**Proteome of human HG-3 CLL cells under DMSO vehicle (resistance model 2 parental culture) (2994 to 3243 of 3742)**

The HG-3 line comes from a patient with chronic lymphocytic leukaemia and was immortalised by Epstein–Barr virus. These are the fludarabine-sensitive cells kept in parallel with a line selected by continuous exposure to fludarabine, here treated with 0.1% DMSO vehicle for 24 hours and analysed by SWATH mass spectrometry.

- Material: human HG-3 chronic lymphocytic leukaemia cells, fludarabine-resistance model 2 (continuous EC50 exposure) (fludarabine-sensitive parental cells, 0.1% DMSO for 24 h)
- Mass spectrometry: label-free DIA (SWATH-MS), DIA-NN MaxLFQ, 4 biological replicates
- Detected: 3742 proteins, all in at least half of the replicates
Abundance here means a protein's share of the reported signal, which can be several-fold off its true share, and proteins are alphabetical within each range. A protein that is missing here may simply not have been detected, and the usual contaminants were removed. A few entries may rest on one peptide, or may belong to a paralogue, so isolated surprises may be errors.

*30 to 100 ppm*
- ARHGAP4
- ARRB1
- BAK1
- CARD19
- CD99L2
- CFAP20
- CHP1
- CKAP4
- CLCN7
- COQ6
- COX6C
- DDX28
- DENND11
- DERL2
- DPH5
- ENOPH1
- ERMP1
- FAM111B
- FHIT
- FNTA
- FRYL
- FXR2
- GEMIN2
- GLTP
- GNE
- GNS
- INTS8
- ITGA4
- MBNL1
- MCM3AP
- MED17
- NACC1
- NCDN
- NDUFS7
- NMNAT1
- NOC3L
- PCCA
- PHAX
- PLEKHA2
- POLR3B
- QRICH1
- RABGAP1L
- RBPJ
- RXRB
- SGPL1
- SH3GLB2
- SIRPA
- SMARCD1
- SNX15
- SPINT1
- STAT2
- STEEP1
- STIM1
- SUGP2
- TAF15
- TFIP11
- TRIP13
- TST

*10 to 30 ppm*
- ACAP2
- AHCTF1
- AKAP1
- AKAP17A
- ALAD
- ANAPC2
- AP5Z1
- ARFGAP1
- ATG16L1
- ATG4B
- ATP6V0A2
- ATXN1
- ATXN3
- B4GALT1
- BCKDK
- BCR
- BLOC1S3
- BORCS6
- BRCC3
- C2CD5
- CASP4
- CD300A
- CDC27
- CDKN2AIP
- CHD1L
- CNNM3
- COX7A2L
- CRKL
- CTNNA1
- CTSZ
- CYBA
- DCAKD
- DCTN6
- DENND1A
- DENND4A
- DERL1
- DHX16
- DHX29
- DHX36
- DIDO1
- DMD
- DNAJC10
- DUS2
- DYNLL1
- EEF2K
- EIF2B3
- ELOC
- ELP2
- EPN1
- ERG28
- ERGIC2
- ERLIN1
- ETS1
- EXOC8
- FAM91A1
- FANCI
- FGR
- FN3KRP
- GABARAPL2
- GFM2
- GGA1
- GHDC
- GLA
- GPAA1
- GRIPAP1
- HECTD3
- HIRA
- HSD17B7
- HTATIP2
- IFIH1
- IRF8
- ITCH
- ITGAL
- ITPR2
- KIF13B
- KPNA4
- LACTB2
- LPCAT3
- MAD2L1BP
- MAP1S
- MAP2K3
- MAP3K5
- MAP4K2
- MAPK14
- MARK2
- MED20
- MED24
- MEMO1
- MFN1
- MIPEP
- MRPL24
- MRPL32
- MRPL55
- MRPS18C
- MYEF2
- NADK
- NBAS
- NDC1
- NDUFAF2
- NDUFAF4
- NEK7
- NELFB
- NFKBIE
- NKAP
- NMRAL1
- NT5C3B
- NUP42
- OCIAD2
- OSBPL11
- OTULIN
- PALS2
- PARG
- PARP16
- PAWR
- PHIP
- PI4KB
- PIGT
- PITPNA
- PLGRKT
- POLE3
- PON2
- PPM1F
- PPP2R5C
- PPP3CB
- PREX1
- PRMT3
- PUDP
- RANBP9
- RAP1A
- RBM47
- RBM7
- RELB
- RETREG3
- RMDN3
- RPS6KA4
- RRP1B
- RSF1
- SAR1A
- SCFD2
- SEC11A
- SELENOF
- SELENOH
- SELENOS
- SETX
- SFSWAP
- SLC25A40
- SMARCD2
- SMC5
- SNRPB
- SPATS2L
- STAM
- STAT5B
- STAU2
- SURF6
- SYAP1
- TARBP1
- TARBP2
- TBC1D10A
- TBC1D13
- TBCE
- TDP1
- TERF2IP
- TFEB
- THOC7
- TIMM10B
- TLK1
- TMF1
- TOR1AIP2
- TPRKB
- TRIM24
- TRIM27
- TRIP4
- TSC22D4
- UBE3C
- UBR1
- UFM1
- UNC119
- USP13
- USP4
- UTP25
- VAV2
- VHL
- VIRMA
- VPS28
- VPS35L
- VRK2
- VTI1B
- WBP2
- YEATS4
- YIF1A
- ZFPL1
- ZNF598